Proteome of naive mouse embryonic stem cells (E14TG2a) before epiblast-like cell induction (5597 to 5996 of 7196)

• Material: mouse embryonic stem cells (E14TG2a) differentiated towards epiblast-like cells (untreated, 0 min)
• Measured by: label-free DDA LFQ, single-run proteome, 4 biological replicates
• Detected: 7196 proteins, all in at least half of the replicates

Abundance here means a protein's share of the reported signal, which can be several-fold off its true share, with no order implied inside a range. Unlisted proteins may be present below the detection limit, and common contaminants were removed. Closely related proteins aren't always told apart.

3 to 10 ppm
• 5730455P16Rik (Protein Njmu-R1)
• Aagab (Alpha- and gamma-adaptin-binding protein p34)
• Abcb8 (Mitochondrial potassium channel ATP-binding subunit)
• Abi2 (Abl interactor 2)
• Abraxas1 (BRCA1-A complex subunit Abraxas 1)
• Acp2 (Lysosomal acid phosphatase)
• Acp5 (Tartrate-resistant acid phosphatase type 5)
• Acsm4 (Acyl-coenzyme A synthetase ACSM4, mitochondrial)
• Adam19 (Disintegrin and metalloproteinase domain-containing protein 19)
• Aga (N(4)-(beta-N-acetylglucosaminyl)-L-asparaginase)
• Alg9 (Alpha-1,2-mannosyltransferase ALG9)
• Alkbh2 (DNA oxidative demethylase ALKBH2)
• Ammecr1l (AMMECR1-like protein)
• Ankrd35 (Ankyrin repeat domain 35)
• Ap4e1 (AP-4 complex subunit epsilon-1)
• Aplf (Aprataxin and PNK-like factor)
• Arap1 (Arf-GAP with Rho-GAP domain, ANK repeat and PH domain-containing protein 1)
• Arhgef12 (Rho guanine nucleotide exchange factor 12)
• Arid3a (AT-rich interactive domain-containing protein 3A)
• Arl4a (ADP-ribosylation factor-like protein 4A)
• Armc9 (LisH domain-containing protein ARMC9)
• Asap1 (Arf-GAP with SH3 domain, ANK repeat and PH domain-containing protein 1)
• Asap2 (Arf-GAP with SH3 domain, ANK repeat and PH domain-containing protein 2)
• Atg13 (Autophagy-related protein 13)
• Atp2b4 (Plasma membrane calcium-transporting ATPase 4)
• Atxn7l3 (Ataxin-7-like protein 3)
• Avl9 (Late secretory pathway protein AVL9 homolog)
• B4galnt3 (Beta-1,4-N-acetylgalactosaminyltransferase 3)
• B4galt1 (Beta-1,4-galactosyltransferase 1)
• Bach1 (Transcription regulator protein BACH1)
• Bloc1s5 (Biogenesis of lysosome-related organelles complex 1 subunit 5)
• Bltp3a (Bridge-like lipid transfer protein family member 3A)
• Brap (BRCA1-associated protein)
• C2cd2 (C2 domain-containing protein 2)
• Ca8 (Carbonic anhydrase-related protein)
• Cabin1 (Calcineurin-binding protein cabin-1)
• Calcoco2 (Calcium-binding and coiled-coil domain-containing protein 2)
• Capn7 (Calpain-7)
• Cask (Peripheral plasma membrane protein CASK)
• Casp8 (Caspase-8)
• Cdan1 (Codanin-1)
• Cdipt (CDP-diacylglycerol--inositol 3-phosphatidyltransferase)
• Cep170b (Centrosomal protein of 170 kDa protein B)
• Cep76 (Centrosomal protein of 76 kDa)
• Cep97 (Centrosomal protein of 97 kDa)
• Cgas (Cyclic GMP-AMP synthase)
• Chn1 (N-chimaerin)
• Clasrp (CLK4-associating serine/arginine rich protein)
• Clcc1 (Chloride channel CLIC-like protein 1)
• Clcn3 (H(+)/Cl(-) exchange transporter 3)
• Cnn2 (Calponin-2)
• Cox7a2 (Cytochrome c oxidase subunit 7A2, mitochondrial)
• Crcp (DNA-directed RNA polymerase III subunit RPC9)
• Ctnnal1 (Alpha-catulin)
• Cux1 (Homeobox protein cut-like)
• Cyria (CYFIP-related Rac1 interactor A)
• Dcaf12l1 (DDB1- and CUL4-associated factor 12-like protein 1)
• Ddhd1 (Phospholipase DDHD1)
• Derl1 (Derlin-1)
• Dhrs13 (Dehydrogenase/reductase SDR family member 13)
• Dhx34 (Probable ATP-dependent RNA helicase DHX34)
• Dlc1 (Rho GTPase-activating protein 7)
• Dlgap3 (Disks large-associated protein 3)
• Dnajc16 (DnaJ homolog subfamily C member 16)
• Dnmt3b (DNA (cytosine-5)-methyltransferase 3B)
• Donson (Protein downstream neighbor of Son)
• Dtl (Denticleless protein homolog)
• Dtx3l (E3 ubiquitin-protein ligase DTX3L)
• Dusp6 (Dual specificity protein phosphatase 6)
• Dym (Dymeclin)
• Eid2 (EP300-interacting inhibitor of differentiation 2)
• Eif4a3l1 (Eukaryotic initiation factor 4A-III)
• Emc6 (ER membrane protein complex subunit 6)
• Epb41l3 (Band 4.1-like protein 3)
• Epg5 (Ectopic P granules protein 5 homolog)
• F11r (Junctional adhesion molecule A)
• Fam111a (Serine protease FAM111A)
• Fanca (Fanconi anemia group A protein homolog)
• Fbxl12 (F-box/LRR-repeat protein 12)
• Fbxw9 (F-box/WD repeat-containing protein 9)
• Ferry3 (FERRY endosomal RAB5 effector complex subunit 3)
• Fmr1nb (Fmr1 neighbor protein)
• Fnip1 (Folliculin-interacting protein 1)
• Foxj3 (Forkhead box protein J3)
• Foxk2 (Forkhead box protein K2)
• Fra10ac1 (Protein FRA10AC1 homolog)
• Frmd4a (FERM domain-containing protein 4A)
• Frmd4b (FERM domain-containing protein 4B)
• Fxyd6 (FXYD domain-containing ion transport regulator 6)
• Gatc (Glutamyl-tRNA(Gln) amidotransferase subunit C, mitochondrial)
• Gbp2 (Guanylate-binding protein 2)
• Gemin7 (Gem-associated protein 7)
• Glce (D-glucuronyl C5-epimerase)
• Gm14401 (Predicted gene 14401)
• Gnai1 (Guanine nucleotide-binding protein G(i) subunit alpha-1)
• Gopc (Golgi-associated PDZ and coiled-coil motif-containing protein)
• Gprasp2 (G-protein coupled receptor-associated sorting protein 2)
• Gtpbp6 (Putative GTP-binding protein 6)
• H1-6 (Histone H1t)
• Hectd3 (E3 ubiquitin-protein ligase HECTD3)
• Hm13 (Signal peptide peptidase)
• Hsf1 (Heat shock factor protein 1)
• Hspa1l (Heat shock 70 kDa protein 1-like)
• Hykk (Hydroxylysine kinase)
• Ikbkg (NF-kappa-B essential modulator)
• Ing1 (Inhibitor of growth protein 1)
• Ing2 (Inhibitor of growth protein 2)
• Ipo13 (Importin-13)
• Itpkc (Inositol-trisphosphate 3-kinase C)
• Jak3 (Tyrosine-protein kinase JAK3)
• Kat14 (Cysteine-rich protein 2-binding protein)
• Kbtbd11 (Kelch repeat and BTB domain-containing protein 11)
• Kbtbd2 (Kelch repeat and BTB domain-containing protein 2)
• Kdm6b (Lysine-specific demethylase 6B)
• Kif21b (Kinesin-like protein KIF21B)
• Klf13 (Krueppel-like factor 13)
• Klf3 (Krueppel-like factor 3)
• Kynu (Kynureninase)
• Lipt2 (Octanoyl-[acyl-carrier-protein]:protein N-octanoyltransferase LIPT2, mitochondrial)
• Lpcat4 (Lysophospholipid acyltransferase LPCAT4)
• Lrch3 (DISP complex protein LRCH3)
• Lrrc42 (Leucine-rich repeat-containing protein 42)
• Mageb16 (Melanoma-associated antigen B16)
• Map3k5 (Mitogen-activated protein kinase kinase kinase 5)
• Map3k6 (Mitogen-activated protein kinase kinase kinase 6)
• Mbd1 (Methyl-CpG-binding domain protein 1)
• Mib1 (E3 ubiquitin-protein ligase MIB1)
• Mier3 (Mesoderm induction early response protein 3)
• Mis12 (Protein MIS12 homolog)
• Mmtag2 (Multiple myeloma tumor-associated protein 2 homolog)
• Mpg (DNA-3-methyladenine glycosylase)
• Mrm1 (rRNA methyltransferase 1, mitochondrial)
• Mrm3 (rRNA methyltransferase 3, mitochondrial)
• Mroh1 (Maestro heat-like repeat-containing protein family member 1)
• Mrpl51 (Large ribosomal subunit protein mL51)
• Msrb2 (Methionine-R-sulfoxide reductase B2, mitochondrial)
• Mtfr1 (Mitochondrial fission regulator 1)
• Mtif3 (Translation initiation factor IF-3, mitochondrial)
• Myl3/Myl1 (Myosin light chain 3)
• Mysm1 (Deubiquitinase MYSM1)
• Nadk (NAD kinase)
• Nbea (Neurobeachin)
• Nefh (Neurofilament heavy polypeptide)
• Nf2 (Merlin)
• Nopchap1 (NOP protein chaperone 1)
• Notch3 (Neurogenic locus notch homolog protein 3)
• Nr5a2 (Nuclear receptor subfamily 5 group A member 2)
• Nt5e (5'-nucleotidase)
• Ntpcr (Cancer-related nucleoside-triphosphatase homolog)
• Nuak2 (NUAK family SNF1-like kinase 2)
• Numbl (Numb-like protein)
• Obscn (Obscurin)
• Palld (Palladin)
• Palm (Paralemmin-1)
• Pank2 (Pantothenate kinase 2, mitochondrial)
• Pbx2 (Pre-B-cell leukemia transcription factor 2)
• Pcbp3 (Poly(rC)-binding protein 3)
• Pced1b (PC-esterase domain-containing protein 1B)
• Pcgf1 (Polycomb group RING finger protein 1)
• Pdzd8 (PDZ domain-containing protein 8)
• Peak1 (Inactive tyrosine-protein kinase PEAK1)
• Pfn2 (Profilin-2)
• Pgam2 (Phosphoglycerate mutase 2)
• Phrf1 (PHD and RING finger domain-containing protein 1)
• Plpp3 (Phospholipid phosphatase 3)
• Pms2 (Mismatch repair endonuclease PMS2)
• Poc1a (POC1 centriolar protein homolog A)
• Ppfibp2 (Liprin-beta-2)
• Prkx (cAMP-dependent protein kinase catalytic subunit PRKX)
• Prmt9 (Protein arginine N-methyltransferase 9)
• Prorp (Mitochondrial ribonuclease P catalytic subunit)
• Prpf40b (Pre-mRNA-processing factor 40 homolog B)
• Ptar1 (Protein prenyltransferase alpha subunit repeat containing 1)
• Ptprk (Receptor-type tyrosine-protein phosphatase kappa)
• Pts (6-pyruvoyl tetrahydrobiopterin synthase)
• Pusl1 (tRNA pseudouridine synthase-like 1)
• Pxk (PX domain-containing protein kinase-like protein)
• Q8K039 (Uncharacterized protein KIAA1143 homolog)
• Rab27a (Ras-related protein Rab-27A)
• Rad51c (DNA repair protein RAD51 homolog 3)
• Rapgef6 (Rap guanine nucleotide exchange factor (GEF) 6)
• Recql4 (ATP-dependent DNA helicase Q4)
• Relb (Transcription factor RelB)
• Repin1 (DNA-binding protein REPIN1)
• Retreg3 (Reticulophagy regulator 3)
• Rhox4a2 (Reproductive homeobox 4A)
• Rims1 (Regulating synaptic membrane exocytosis protein 1)
• Rnf34 (E3 ubiquitin-protein ligase RNF34)
• Rnf4 (E3 ubiquitin-protein ligase RNF4)
• Rpap2 (Putative RNA polymerase II subunit B1 CTD phosphatase Rpap2)
• Rpp25l (Ribonuclease P protein subunit p25-like protein)
• Rps6ka5 (Ribosomal protein S6 kinase alpha-5)
• Rpusd3 (Mitochondrial mRNA pseudouridine synthase Rpusd3)
• Rufy1 (RUN and FYVE domain-containing protein 1)
• Sass6 (Spindle assembly abnormal protein 6 homolog)
• Sc5d (Lathosterol oxidase)
• Scamp4 (Secretory carrier-associated membrane protein 4)
• Scyl3 (Protein-associating with the carboxyl-terminal domain of ezrin)
• Sdc1 (Syndecan-1)
• Shprh (E3 ubiquitin-protein ligase SHPRH)
• Siae (Sialate O-acetylesterase)
• Ska2 (SKA complex subunit 2)
• Slain2 (SLAIN motif-containing protein 2)
• Slc12a9 (Solute carrier family 12 member 9)
• Slc19a2 (Thiamine transporter 1)
• Slc20a2 (Sodium-dependent phosphate transporter 2)
• Slc38a7 (Sodium-coupled neutral amino acid transporter 7)
• Slc39a4 (Zinc transporter ZIP4)
• Slc39a6 (Zinc transporter ZIP6)
• Slc6a6 (Sodium- and chloride-dependent taurine transporter)
• Smcr8 (Guanine nucleotide exchange protein SMCR8)
• Sncg (Gamma-synuclein)
• Snx17 (Sorting nexin-17)
• Spp1 (Osteopontin)
• Spry1 (Protein sprouty homolog 1)
• Spta1 (Spectrin alpha chain, erythrocytic 1)
• Srd5a3 (Polyprenal reductase)
• Sulf2 (Extracellular sulfatase Sulf-2)
• Supt7l (STAGA complex 65 subunit gamma)
• Tada1 (Transcriptional adapter 1)
• Taf1c (TATA box-binding protein-associated factor RNA polymerase I subunit C)
• Tatdn2 (TatD DNase domain containing 2)
• Tcf12 (Transcription factor 12)
• Tcf7 (Transcription factor 7)
• Tex14 (Inactive serine/threonine-protein kinase TEX14)
• Tex264 (Testis-expressed protein 264 homolog)
• Tgif2 (Homeobox protein TGIF2)
• Tlk1 (Serine/threonine-protein kinase tousled-like 1)
• Tmed8 (Protein TMED8)
• Tmem135 (Transmembrane protein 135)
• Tmem70 (Transmembrane protein 70, mitochondrial)
• Tomm7 (Mitochondrial import receptor subunit TOM7 homolog)
• Tor2a (Torsin-2A)
• Tpst2 (Protein-tyrosine sulfotransferase 2)
• Trim37 (E3 ubiquitin-protein ligase TRIM37)
• Trit1 (tRNA dimethylallyltransferase)
• Tspan31 (Tetraspanin-31)
• Tspan6 (Tetraspanin-6)
• Ttll4 (Tubulin monoglutamylase TTLL4)
• Tubb1 (Tubulin beta-1 chain)
• Twnk (Twinkle mtDNA helicase)
• Tyw5 (tRNA wybutosine-synthesizing protein 5)
• Ube2j2 (Ubiquitin-conjugating enzyme E2 J2)
• Uck1 (Uridine-cytidine kinase 1)
• Ufsp2 (Ufm1-specific protease 2)
• Uimc1 (BRCA1-A complex subunit RAP80)
• Uqcc5 (Ubiquinol-cytochrome c reductase complex assembly factor 5)
• Usp22 (Ubiquitin carboxyl-terminal hydrolase 22)
• Usp3 (Ubiquitin carboxyl-terminal hydrolase 3)
• Usp30 (Ubiquitin carboxyl-terminal hydrolase 30)
• Usp46 (Ubiquitin carboxyl-terminal hydrolase 46)
• Vcpkmt (Protein N-lysine methyltransferase METTL21D)
• Vps13a (Intermembrane lipid transfer protein VPS13A)
• Vrtn (Vertnin)
• Wdr81 (WD repeat-containing protein 81)
• Xiap (E3 ubiquitin-protein ligase XIAP)
• Xlr5a (X-linked lymphocyte-regulated 5A)
• Yars1 (Tyrosine--tRNA ligase, cytoplasmic)
• Zbed6 (Zinc finger BED domain-containing protein 6)
• Zbtb25 (Zinc finger and BTB domain-containing protein 25)
• Zbtb34 (Zinc finger and BTB domain containing 34)
• Zbtb40 (Zinc finger and BTB domain containing 40)
• Zfp125
• Zfp268 (Zinc finger protein 268)
• Zfp512b (Zinc finger protein 512B)
• Zfyve21 (Zinc finger FYVE domain-containing protein 21)
• Zic2 (Zinc finger protein ZIC 2)
• Znf24 (Zinc finger protein 24)
• Znf318 (Zinc finger protein 318)
• Znf511 (Zinc finger protein 511)
• Znf518a (Zinc finger protein 518A)
• Znf710 (Zinc finger protein 710)
• Znfx1 (NFX1-type zinc finger-containing protein 1)
• Zrsr2 (U2 small nuclear ribonucleoprotein auxiliary factor 35 kDa subunit-related protein 2)
• Zscan4b (Zinc finger and SCAN domain containing 4B)
• Zscan4d (Zinc finger and SCAN domain containing protein 4D)

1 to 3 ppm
• Abhd4 ((Lyso)-N-acylphosphatidylethanolamine lipase)
• Ankrd10 (Ankyrin repeat domain-containing protein 10)
• Ap3b2 (AP-3 complex subunit beta-2)
• Apbb2 (Amyloid beta precursor protein binding family B member 2)
• Arfip2 (Arfaptin-2)
• Arhgap19 (Rho GTPase-activating protein 19)
• Atp1a4 (Sodium/potassium-transporting ATPase subunit alpha-4)
• B3glct (Beta-1,3-glucosyltransferase)
• Bap1 (Ubiquitin carboxyl-terminal hydrolase BAP1)
• Bcl2l1 (Bcl-2-like protein 1)
• Bpgm (Bisphosphoglycerate mutase)
• Brsk2 (Serine/threonine-protein kinase BRSK2)
• Brwd3 (Bromodomain and WD repeat-containing protein 3)
• Ccdc127 (Coiled-coil domain-containing protein 127)
• Ccdc14 (Coiled-coil domain-containing protein 14)
• Ccdc59 (Thyroid transcription factor 1-associated protein 26)
• Cchcr1 (Coiled-coil alpha-helical rod protein 1)
• Ccnd1 (G1/S-specific cyclin-D1)
• Ccny (Cyclin-Y)
• Cdc7 (Cell division cycle 7-related protein kinase)
• Cdkn1b (Cyclin-dependent kinase inhibitor 1B)
• Chchd1 (Small ribosomal subunit protein mS37)
• Chfr (E3 ubiquitin-protein ligase CHFR)
• Chid1 (Chitinase domain-containing protein 1)
• Cib1 (Calcium and integrin-binding protein 1)
• Ciz1 (CDKN1A interacting zinc finger protein 1)
• Clmn (Calmin)
• Coprs (Coordinator of PRMT5 and differentiation stimulator)
• Cry1 (Cryptochrome-1)
• Cryzl2 (Quinone oxidoreductase-like protein 2)
• Cst3 (Cystatin-C)
• Cyfip2 (Cytoplasmic FMR1-interacting protein 2)
• Dhx57 (Putative ATP-dependent RNA helicase DHX57)
• Dmac2 (Distal membrane-arm assembly complex protein 2)
• Dnajc1 (DnaJ homolog subfamily C member 1)
• Dnlz (DNL-type zinc finger protein)
• Dop1b (Protein DOP1B)
• Dppa3 (Developmental pluripotency-associated protein 3)
• Dtd1 (D-aminoacyl-tRNA deacylase 1)
• Ehbp1 (EH domain-binding protein 1)
• Elovl1 (Very long chain fatty acid elongase 1)
• Epc1 (Enhancer of polycomb homolog 1)
• Ephb3 (Ephrin type-B receptor 3)
• Fam117a (Protein FAM117A)
• Fam133b (Protein FAM133B)
• Fam83h (Protein FAM83H)
• Fbh1 (F-box DNA helicase 1)
• Fkbpl (FK506-binding protein-like)
• Foxn3 (Forkhead box protein N3)
• Galnt7 (N-acetylgalactosaminyltransferase 7)
• Gamt (Guanidinoacetate N-methyltransferase)
• Gnb4 (Guanine nucleotide-binding protein subunit beta-4)
• Gpbp1 (Vasculin)
• Haspin (Serine/threonine-protein kinase haspin)
• Hcfc2 (Host cell factor 2)
• Ino80c (INO80 complex subunit C)
• Kbtbd4 (Kelch repeat and BTB domain-containing protein 4)
• Ldlrap1 (Low density lipoprotein receptor adapter protein 1)
• Leng1 (Leukocyte receptor cluster member 1 homolog)
• Lrrc8a (Volume-regulated anion channel subunit LRRC8A)
• Mb21d2 (Nucleotidyltransferase MB21D2)
• Med26 (Mediator of RNA polymerase II transcription subunit 26)
• Mocs1 (Molybdenum cofactor biosynthesis protein 1)
• Mpnd (MPN domain-containing protein)
• Mrm2 (rRNA methyltransferase 2, mitochondrial)
• Mthfs (5-formyltetrahydrofolate cyclo-ligase)
• Nabp2 (SOSS complex subunit B1)
• Nav2 (Neuron navigator 2)
• Nectin1 (Nectin-1)
• Nf1 (Neurofibromin)
• Nr2c2 (Nuclear receptor subfamily 2 group C member 2)
• Nsmaf (Protein FAN)
• Nudt14 (Uridine diphosphate glucose pyrophosphatase NUDT14)
• Phldb1 (Pleckstrin homology-like domain family B member 1)
• Piezo1 (Piezo-type mechanosensitive ion channel component 1)
• Pnpla7 (Patatin-like phospholipase domain-containing protein 7)
• Ppp6r2 (Serine/threonine-protein phosphatase 6 regulatory subunit 2)
• Prkag2 (5'-AMP-activated protein kinase subunit gamma-2)
• Prune2 (Protein prune homolog 2)
• Psen1 (Presenilin-1)
• Ptpn4 (Tyrosine-protein phosphatase non-receptor type 4)
• Pus3 (tRNA pseudouridine(38/39) synthase)
• Pxdn (Peroxidasin homolog)
• Pygm (Glycogen phosphorylase, muscle form)
• Reep6 (Receptor expression-enhancing protein 6)
• Rhbdf2 (Inactive rhomboid protein 2)
• Rmdn1 (Regulator of microtubule dynamics protein 1)
• Rnaset2 (Ribonuclease T2)
• Scamp1 (Secretory carrier-associated membrane protein 1)
• Sclt1 (Sodium channel and clathrin linker 1)
• Selenos (Selenoprotein S)
• Sema4d (Semaphorin-4D)
• Sharpin (Sharpin)
• Slc25a12 (Electrogenic aspartate/glutamate antiporter SLC25A12, mitochondrial)
• Slc25a36 (Solute carrier family 25 member 36)
• Slc27a1 (Long-chain fatty acid transport protein 1)
• Smad3 (Mothers against decapentaplegic homolog 3)
• Smtn (Smoothelin)
• Snx29 (Sorting nexin-29)
• Snx8 (Sorting nexin-8)
• Stk11 (Serine/threonine-protein kinase STK11)
• Stk11ip (Serine/threonine-protein kinase 11-interacting protein)
• Stk25 (Serine/threonine-protein kinase 25)
• Tab1 (TGF-beta-activated kinase 1 and MAP3K7-binding protein 1)
• Taf1d (TATA box-binding protein-associated factor RNA polymerase I subunit D)
• Taf3 (Transcription initiation factor TFIID subunit 3)
• Tbc1d22a (TBC1 domain family member 22A)
• Tmco6 (Transmembrane and coiled-coil domain-containing protein 6)
• Tmem128 (Transmembrane protein 128)
• Tmem259 (Membralin)
• Tmem97 (Sigma intracellular receptor 2)
• Tp53bp2 (Apoptosis-stimulating of p53 protein 2)
• Trip6 (Thyroid receptor-interacting protein 6)
• Trmt44 (Probable tRNA (uracil-O(2)-)-methyltransferase)
• Uqcc4 (Ubiquinol-cytochrome c reductase complex assembly factor 4)
• Vamp7 (Vesicle-associated membrane protein 7)
• Vps37c (Vacuolar protein sorting-associated protein 37C)
• Yif1a (Protein YIF1A)
• Zbtb21 (Zinc finger and BTB domain containing 21)
• Zfp334 (Zinc finger protein 334)
• Zfp36l2 (mRNA decay activator protein ZFP36L2)
• Zfp64 (Zinc finger protein 64)
• Znf277 (Zinc finger protein 277)
• Znrf2 (E3 ubiquitin-protein ligase ZNRF2)